Cpr66D, Cuticular protein 66D in Drosophila melanogaster

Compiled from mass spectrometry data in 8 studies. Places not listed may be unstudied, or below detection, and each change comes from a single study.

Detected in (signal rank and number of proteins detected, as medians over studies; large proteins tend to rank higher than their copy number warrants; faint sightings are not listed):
- head	no. 540 of 5300 (3 studies, 160 to 820)
- larva	no. 800 of 5000 (1 study)
- trachea	no. 400 of 700 (1 study)
- whole body	no. 1400 of 3100 (1 study)
- flight muscle	no. 1500 of 2200 (1 study)
- prepupa	no. 2800 of 6900 (1 study)

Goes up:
- heterozygous tim14 mutation vs mtDNA mutator alone, in whole third instar Drosophila melanogaster larvae: 1.7-fold (n=4)

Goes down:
- Lsp2 knockdown vs control, in Drosophila melanogaster prepupae: 1.6-fold (n=6)